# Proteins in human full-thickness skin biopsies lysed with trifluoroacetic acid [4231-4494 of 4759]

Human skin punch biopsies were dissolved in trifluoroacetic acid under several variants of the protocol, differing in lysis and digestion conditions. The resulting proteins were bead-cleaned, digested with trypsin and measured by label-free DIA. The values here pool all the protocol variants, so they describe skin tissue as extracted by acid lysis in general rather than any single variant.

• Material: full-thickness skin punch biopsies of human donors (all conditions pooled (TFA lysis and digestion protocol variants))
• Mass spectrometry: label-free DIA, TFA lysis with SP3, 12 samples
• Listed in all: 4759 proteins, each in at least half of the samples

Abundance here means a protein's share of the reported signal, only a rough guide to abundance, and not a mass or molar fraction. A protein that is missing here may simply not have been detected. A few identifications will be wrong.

• Neurochondrin (NCDN); 2.7 ppm
• 1-acyl-sn-glycerol-3-phosphate acyltransferase epsilon (AGPAT5); 2.7 ppm
• 11-beta-hydroxysteroid dehydrogenase type 2 (HSD11B2); 2.7 ppm
• Protocadherin-1 (PCDH1); 2.7 ppm
• Adhesion G protein-coupled receptor A2 (ADGRA2); 2.6 ppm
• N-terminal kinase-like protein (SCYL1); 2.6 ppm
• Trafficking protein particle complex subunit 6B (TRAPPC6B); 2.6 ppm
• DNA (cytosine-5)-methyltransferase 1 (DNMT1); 2.6 ppm
• Mitogen-activated protein kinase kinase kinase 20 (MAP3K20); 2.6 ppm
• Beta/gamma crystallin domain-containing protein 2 (CRYBG2); 2.6 ppm
• eEF1A lysine and N-terminal methyltransferase (METTL13); 2.6 ppm
• Xaa-Pro aminopeptidase 2 (XPNPEP2); 2.6 ppm
• Diphosphoinositol polyphosphate phosphohydrolase 2 (NUDT4); 2.6 ppm
• U3 small nucleolar RNA-associated protein 4 homolog (UTP4); 2.6 ppm
• N-alpha-acetyltransferase 20 (NAA20); 2.6 ppm
• U3 small nucleolar RNA-associated protein 18 homolog (UTP18); 2.6 ppm
• Translation machinery-associated protein 16 (TMA16); 2.6 ppm
• Glycerol-3-phosphate phosphatase (PGP); 2.6 ppm
• ADP-ribosylation factor GTPase-activating protein 3 (ARFGAP3); 2.6 ppm
• RNA N(6)-adenosine-methyltransferase METTL16 (METTL16); 2.6 ppm
• Craniofacial development protein 1 (CFDP1); 2.6 ppm
• Deoxycytidylate deaminase (DCTD); 2.6 ppm
• Mitofusin-1 (MFN1); 2.6 ppm
• Liprin-beta-2 (PPFIBP2); 2.6 ppm
• NCK-interacting protein with SH3 domain (NCKIPSD); 2.6 ppm
• ATP-dependent RNA helicase SUPV3L1, mitochondrial (SUPV3L1); 2.6 ppm
• [Pyruvate dehydrogenase (acetyl-transferring)] kinase isozyme 2, mitochondrial (PDK2); 2.5 ppm
• Replication factor C subunit 4 (RFC4); 2.5 ppm
• Zinc finger MIZ domain-containing protein 1 (ZMIZ1); 2.5 ppm
• Acylphosphatase-2 (ACYP2); 2.5 ppm
• Carbamoyl-phosphate synthase [ammonia], mitochondrial (CPS1); 2.5 ppm
• Protein cordon-bleu (COBL); 2.5 ppm
• Chronophin (PDXP); 2.5 ppm
• Methylglutaconyl-CoA hydratase, mitochondrial (AUH); 2.5 ppm
• GPI ethanolamine phosphate transferase 3, catalytic subunit (PIGO); 2.5 ppm
• Protein UXT (UXT); 2.5 ppm
• tRNA (guanine(6)-N(2))-methyltransferase THUMP3 (THUMPD3); 2.5 ppm
• Mitochondrial inner membrane protein Mpv17 (MPV17); 2.5 ppm
• Rab GTPase-binding effector protein 2 (RABEP2); 2.5 ppm
• Schlafen family member 5 (SLFN5); 2.5 ppm
• Laminin subunit beta-4 (LAMB4); 2.5 ppm
• Protein SCAF11 (SCAF11); 2.5 ppm
• Autophagy-related protein 2 homolog B (ATG2B); 2.5 ppm
• B-cell lymphoma/leukemia 10 (BCL10); 2.5 ppm
• Alanyl-tRNA editing protein Aarsd1 (AARSD1); 2.4 ppm
• Mitochondrial import inner membrane translocase subunit TIM14 (DNAJC19); 2.4 ppm
• Golgin subfamily A member 7 (GOLGA7); 2.4 ppm
• Lipid droplet-regulating VLDL assembly factor AUP1 (AUP1); 2.4 ppm
• Dolichyl pyrophosphate Man9GlcNAc2 alpha-1,3-glucosyltransferase (ALG6); 2.4 ppm
• Rho GTPase-activating protein 32 (ARHGAP32); 2.4 ppm
• Sperm-associated antigen 7 (SPAG7); 2.4 ppm
• Phosphatidylserine lipase ABHD16A (ABHD16A); 2.4 ppm
• Integrator complex subunit 11 (INTS11); 2.4 ppm
• RNA-binding protein NOB1 (NOB1); 2.4 ppm
• ATP-dependent RNA helicase DDX24 (DDX24); 2.4 ppm
• Methyl-CpG-binding domain protein 1 (MBD1); 2.4 ppm
• GPN-loop GTPase 1 (GPN1); 2.4 ppm
• Synapse-associated protein 1 (SYAP1); 2.4 ppm
• Thrombospondin-type laminin G domain and EAR repeat-containing protein (TSPEAR); 2.4 ppm
• Proteasome assembly chaperone 3 (PSMG3); 2.4 ppm
• Protein AAR2 homolog (AAR2); 2.4 ppm
• Bcl-2-like protein 1 (BCL2L1); 2.4 ppm
• WD repeat domain phosphoinositide-interacting protein 4 (WDR45); 2.4 ppm
• Pre-mRNA-splicing regulator WTAP (WTAP); 2.4 ppm
• Phospholipid scramblase 4 (PLSCR4); 2.4 ppm
• Rho guanine nucleotide exchange factor 2 (ARHGEF2); 2.3 ppm
• Intraflagellar transport protein 25 homolog (IFT25); 2.3 ppm
• Septin-1 (SEPTIN1); 2.3 ppm
• Ribosome biogenesis protein WDR12 (WDR12); 2.3 ppm
• Mitogen-activated protein kinase 9 (MAPK9); 2.3 ppm
• H(+)/Cl(-) exchange transporter 7 (CLCN7); 2.3 ppm
• 28S rRNA (cytosine-C(5))-methyltransferase (NSUN5); 2.3 ppm
• E3 ubiquitin-protein ligase BRE1A (RNF20); 2.3 ppm
• Zinc phosphodiesterase ELAC protein 2 (ELAC2); 2.3 ppm
• E3 ubiquitin-protein ligase TRIM56 (TRIM56); 2.3 ppm
• Probable ATP-dependent RNA helicase DDX56 (DDX56); 2.3 ppm
• Thromboxane-A synthase (TBXAS1); 2.3 ppm
• Receptor-type tyrosine-protein phosphatase epsilon (PTPRE); 2.3 ppm
• RNA-binding protein 12B (RBM12B); 2.3 ppm
• GRAM domain-containing protein 4 (GRAMD4); 2.3 ppm
• Growth arrest-specific protein 7 (GAS7); 2.3 ppm
• 1-phosphatidylinositol 4,5-bisphosphate phosphodiesterase eta-2 (PLCH2); 2.2 ppm
• Large ribosomal subunit protein mL46 (MRPL46); 2.2 ppm
• Ectonucleoside triphosphate diphosphohydrolase 2 (ENTPD2); 2.2 ppm
• MIF4G domain-containing protein (MIF4GD); 2.2 ppm
• Ubiquitin-related modifier 1 (URM1); 2.2 ppm
• OCIA domain-containing protein 2 (OCIAD2); 2.2 ppm
• TRPM8 channel-associated factor 2 (TCAF2); 2.2 ppm
• Type 1 phosphatidylinositol 4,5-bisphosphate 4-phosphatase (PIP4P1); 2.2 ppm
• Rab-like protein 3 (RABL3); 2.2 ppm
• TNF receptor-associated factor 6 (TRAF6); 2.2 ppm
• Matrix-remodeling-associated protein 7 (MXRA7); 2.2 ppm
• Phosphorylase b kinase regulatory subunit beta (PHKB); 2.2 ppm
• Tuftelin-interacting protein 11 (TFIP11); 2.2 ppm
• Cytochrome P450 2S1 (CYP2S1); 2.2 ppm
• Neudesin (NENF); 2.2 ppm
• Dual oxidase maturation factor 1 (DUOXA1); 2.2 ppm
• ADP-ribosylation factor-like protein 15 (ARL15); 2.2 ppm
• UDP-glucuronosyltransferase 1A6 (UGT1A6); 2.2 ppm
• NHS-like protein 1 (NHSL1); 2.2 ppm
• Golgi-associated PDZ and coiled-coil motif-containing protein (GOPC); 2.2 ppm
• Proline-rich AKT1 substrate 1 (AKT1S1); 2.2 ppm
• Serine/threonine-protein phosphatase 6 regulatory subunit 2 (PPP6R2); 2.2 ppm
• Kynurenine--oxoglutarate transaminase 1 (KYAT1); 2.2 ppm
• Phosphorylase b kinase regulatory subunit alpha, liver isoform (PHKA2); 2.2 ppm
• EARP and GARP complex-interacting protein 1 (EIPR1); 2.2 ppm
• KN motif and ankyrin repeat domain-containing protein 1 (KANK1); 2.2 ppm
• Rap guanine nucleotide exchange factor-like 1 (RAPGEFL1); 2.2 ppm
• Syntaxin-5 (STX5); 2.2 ppm
• Arylsulfatase A (ARSA); 2.2 ppm
• Cytohesin-2 (CYTH2); 2.2 ppm
• Zinc finger CCHC domain-containing protein 8 (ZCCHC8); 2.2 ppm
• B-cell lymphoma/leukemia 11B (BCL11B); 2.1 ppm
• DDB1- and CUL4-associated factor 1 (DCAF1); 2.1 ppm
• Ras-related protein Rap-2a (RAP2A); 2.1 ppm
• Phosphoinositide 3-kinase regulatory subunit 4 (PIK3R4); 2.1 ppm
• Structural maintenance of chromosomes flexible hinge domain-containing protein 1 (SMCHD1); 2.1 ppm
• Polyunsaturated fatty acid lipoxygenase ALOX15 (ALOX15); 2.1 ppm
• Serine/threonine-protein phosphatase 4 regulatory subunit 2 (PPP4R2); 2.1 ppm
• Uridine diphosphate glucose pyrophosphatase NUDT14 (NUDT14); 2.1 ppm
• Ribosomal protein S6 kinase beta-1 (RPS6KB1); 2.1 ppm
• Disintegrin and metalloproteinase domain-containing protein 17 (ADAM17); 2.1 ppm
• Adenosine deaminase (ADA); 2.1 ppm
• RNA demethylase ALKBH5 (ALKBH5); 2.1 ppm
• Sequestosome-1 (SQSTM1); 2.1 ppm
• Amyloid beta A4 precursor protein-binding family B member 1-interacting protein (APBB1IP); 2.1 ppm
• ATPase family gene 2 protein homolog B (AFG2B); 2.1 ppm
• Integrator complex subunit 8 (INTS8); 2.1 ppm
• Ras-related protein Rab-33B (RAB33B); 2.1 ppm
• Splicing factor 3B subunit 6 (SF3B6); 2.1 ppm
• Plexin-B1 (PLXNB1); 2.1 ppm
• Squalene monooxygenase (SQLE); 2.1 ppm
• ATP-binding cassette sub-family B member 10, mitochondrial (ABCB10); 2.1 ppm
• Dihydroorotate dehydrogenase (quinone), mitochondrial (DHODH); 2.1 ppm
• Somatomedin-B and thrombospondin type-1 domain-containing protein (SBSPON); 2 ppm
• Myelin P2 protein (PMP2); 2 ppm
• Large ribosomal subunit protein mL65 (MRPS30); 2 ppm
• Integrator complex subunit 5 (INTS5); 2 ppm
• Divergent protein kinase domain 2A (DIPK2A); 2 ppm
• DDB1- and CUL4-associated factor 8 (DCAF8); 2 ppm
• A-kinase anchor protein 9 (AKAP9); 2 ppm
• Enoyl-CoA hydratase domain-containing protein 2, mitochondrial (ECHDC2); 2 ppm
• Nucleolar complex protein 4 homolog (NOC4L); 2 ppm
• Pleiotrophin (PTN); 2 ppm
• Phosphatidylcholine-sterol acyltransferase (LCAT); 2 ppm
• Zinc finger protein 638 (ZNF638); 2 ppm
• Protein BRICK1 (BRK1); 2 ppm
• Integrin alpha-IIb (ITGA2B); 2 ppm
• Dynein axonemal assembly factor 5 (DNAAF5); 2 ppm
• Beta-parvin (PARVB); 2 ppm
• Large ribosomal subunit protein bL9m (MRPL9); 2 ppm
• Large ribosomal subunit protein uL22m (MRPL22); 2 ppm
• Zinc finger C3HC-type protein 1 (ZC3HC1); 2 ppm
• Focadhesin (FOCAD); 2 ppm
• Mitotic deacetylase-associated SANT domain protein (MIDEAS); 2 ppm
• DISP complex protein LRCH3 (LRCH3); 2 ppm
• Merlin (NF2); 2 ppm
• Stromal membrane-associated protein 1 (SMAP1); 2 ppm
• Ribonucleoprotein PTB-binding 1 (RAVER1); 1.9 ppm
• COMM domain-containing protein 10 (COMMD10); 1.9 ppm
• Mitochondrial ribonuclease P catalytic subunit (PRORP); 1.9 ppm
• Kinesin-like protein KIF13A (KIF13A); 1.9 ppm
• Arginine/serine-rich coiled-coil protein 2 (RSRC2); 1.9 ppm
• Plexin-A2 (PLXNA2); 1.9 ppm
• Dedicator of cytokinesis protein 2 (DOCK2); 1.9 ppm
• Cytoplasmic dynein 2 heavy chain 1 (DYNC2H1); 1.9 ppm
• Triple functional domain protein (TRIO); 1.9 ppm
• Replication termination factor 2 (RTF2); 1.9 ppm
• Zinc finger protein castor homolog 1 (CASZ1); 1.9 ppm
• E3 ubiquitin-protein ligase MARCHF5 (MARCHF5); 1.9 ppm
• ETS-related transcription factor Elf-1 (ELF1); 1.9 ppm
• Conserved oligomeric Golgi complex subunit 5 (COG5); 1.9 ppm
• Rho GTPase-activating protein 5 (ARHGAP5); 1.9 ppm
• ATP-dependent Clp protease proteolytic subunit, mitochondrial (CLPP); 1.9 ppm
• Dymeclin (DYM); 1.9 ppm
• DNA-directed RNA polymerase I subunit RPA1 (POLR1A); 1.9 ppm
• Ephrin-B2 (EFNB2); 1.9 ppm
• Ankyrin repeat domain-containing protein SOWAHC (SOWAHC); 1.8 ppm
• CD276 antigen (CD276); 1.8 ppm
• Anoctamin-1 (ANO1); 1.8 ppm
• Cleavage and polyadenylation specificity factor subunit 4 (CPSF4); 1.8 ppm
• TLC domain-containing protein 3A (TLCD3A); 1.8 ppm
• Regulation of nuclear pre-mRNA domain-containing protein 1A (RPRD1A); 1.8 ppm
• NF-kappa-B inhibitor-interacting Ras-like protein 2 (NKIRAS2); 1.8 ppm
• COMM domain-containing protein 1 (COMMD1); 1.8 ppm
• Vitamin K-dependent protein C (PROC); 1.8 ppm
• Disks large homolog 3 (DLG3); 1.8 ppm
• DnaJ homolog subfamily B member 12 (DNAJB12); 1.8 ppm
• Vesicle transport protein SEC20 (BNIP1); 1.8 ppm
• Mitotic spindle assembly checkpoint protein MAD1 (MAD1L1); 1.8 ppm
• Spartin (SPART); 1.8 ppm
• Mitochondrial enolase superfamily member 1 (ENOSF1); 1.8 ppm
• Sortilin (SORT1); 1.8 ppm
• Tyrosine-protein kinase transmembrane receptor ROR2 (ROR2); 1.8 ppm
• DnaJ homolog subfamily C member 10 (DNAJC10); 1.8 ppm
• E3 ubiquitin-protein ligase HECTD3 (HECTD3); 1.8 ppm
• Band 4.1-like protein 4B (EPB41L4B); 1.8 ppm
• Importin-11 (IPO11); 1.8 ppm
• Spliceosome-associated protein CWC15 homolog (CWC15); 1.8 ppm
• Serine/threonine-protein phosphatase 6 regulatory ankyrin repeat subunit A (ANKRD28); 1.7 ppm
• Peroxisomal 2,4-dienoyl-CoA reductase [(3E)-enoyl-CoA-producing] (DECR2); 1.7 ppm
• Trophoblast glycoprotein (TPBG); 1.7 ppm
• Neuromodulin (GAP43); 1.7 ppm
• Peptidyl-prolyl cis-trans isomerase-like 4 (PPIL4); 1.7 ppm
• Conserved oligomeric Golgi complex subunit 8 (COG8); 1.7 ppm
• Gasdermin-D (GSDMD); 1.7 ppm
• ADP-ribosylation factor GTPase-activating protein 1 (ARFGAP1); 1.7 ppm
• Glutaminyl-peptide cyclotransferase (QPCT); 1.7 ppm
• Proto-oncogene vav (VAV1); 1.7 ppm
• Guanine nucleotide-binding protein subunit alpha-15 (GNA15); 1.7 ppm
• Large subunit GTPase 1 homolog (LSG1); 1.7 ppm
• THAP domain-containing protein 11 (THAP11); 1.7 ppm
• Periodic tryptophan protein 1 homolog (PWP1); 1.7 ppm
• Lysophosphatidic acid receptor 1 (LPAR1); 1.7 ppm
• Ena/VASP-like protein (EVL); 1.7 ppm
• Apolipoprotein B receptor (APOBR); 1.7 ppm
• SRSF protein kinase 1 (SRPK1); 1.7 ppm
• Serpin B10 (SERPINB10); 1.7 ppm
• SH3 domain-containing protein 19 (SH3D19); 1.7 ppm
• Serine/threonine-protein kinase 10 (STK10); 1.7 ppm
• Trafficking protein particle complex subunit 8 (TRAPPC8); 1.7 ppm
• Cell division cycle protein 23 homolog (CDC23); 1.7 ppm
• YLP motif-containing protein 1 (YLPM1); 1.7 ppm
• Ras-related protein Rab-7b (RAB7B); 1.6 ppm
• Four and a half LIM domains protein 3 (FHL3); 1.6 ppm
• Threonine--tRNA ligase, mitochondrial (TARS2); 1.6 ppm
• FAD-dependent oxidoreductase domain-containing protein 1 (FOXRED1); 1.6 ppm
• Activating signal cointegrator 1 (TRIP4); 1.6 ppm
• PHD finger-like domain-containing protein 5A (PHF5A); 1.6 ppm
• Protein FAM91A1 (FAM91A1); 1.6 ppm
• FERM domain-containing protein 6 (FRMD6); 1.6 ppm
• U3 small nucleolar RNA-associated protein 14 homolog A (UTP14A); 1.6 ppm
• Differentially expressed in FDCP 6 homolog (DEF6); 1.6 ppm
• Rab11 family-interacting protein 5 (RAB11FIP5); 1.6 ppm
• Retrotransposon Gag-like protein 8C (RTL8C); 1.6 ppm
• Microtubule-associated protein 1A (MAP1A); 1.6 ppm
• DBH-like monooxygenase protein 1 (MOXD1); 1.6 ppm
• Ras-related protein Rab-31 (RAB31); 1.6 ppm
• Vesicle-associated membrane protein 8 (VAMP8); 1.6 ppm
• ATP-dependent RNA helicase DHX8 (DHX8); 1.6 ppm
• Syntaxin-16 (STX16); 1.6 ppm
• Ubiquitin/ISG15-conjugating enzyme E2 L6 (UBE2L6); 1.6 ppm
• Tripartite motif-containing protein 26 (TRIM26); 1.6 ppm
• Replication factor C subunit 1 (RFC1); 1.6 ppm
• Intermediate filament family orphan 2 (IFFO2); 1.6 ppm
• U3 small nucleolar RNA-associated protein NOL7 (NOL7); 1.6 ppm
• 5'-AMP-activated protein kinase subunit beta-2 (PRKAB2); 1.5 ppm
• Beta-adducin (ADD2); 1.5 ppm
• E3 ubiquitin-protein ligase listerin (LTN1); 1.5 ppm
• Protein canopy homolog 4 (CNPY4); 1.5 ppm
• Cell division cycle protein 16 homolog (CDC16); 1.5 ppm
• Immunoglobulin lambda variable 2-18 (IGLV2-18); 1.5 ppm
• Palmitoyltransferase ZDHHC5 (ZDHHC5); 1.5 ppm
• Polynucleotide 5'-hydroxyl-kinase NOL9 (NOL9); 1.5 ppm
• Neural cell adhesion molecule 1 (NCAM1); 1.5 ppm
• Dual specificity mitogen-activated protein kinase kinase 7 (MAP2K7); 1.5 ppm
• tRNA-splicing endonuclease subunit Sen34 (TSEN34); 1.5 ppm
• Bifunctional polynucleotide phosphatase/kinase (PNKP); 1.5 ppm
• Deoxyribonuclease-1-like 2 (DNASE1L2); 1.5 ppm
• Peptide-N(4)-(N-acetyl-beta-glucosaminyl)asparagine amidase (NGLY1); 1.5 ppm
• 60S ribosome subunit biogenesis protein NIP7 homolog (NIP7); 1.5 ppm
• Ankyrin repeat and SAM domain-containing protein 1A (ANKS1A); 1.5 ppm
• CCR4-NOT transcription complex subunit 6-like (CNOT6L); 1.5 ppm
• Acyl-CoA-binding domain-containing protein 5 (ACBD5); 1.5 ppm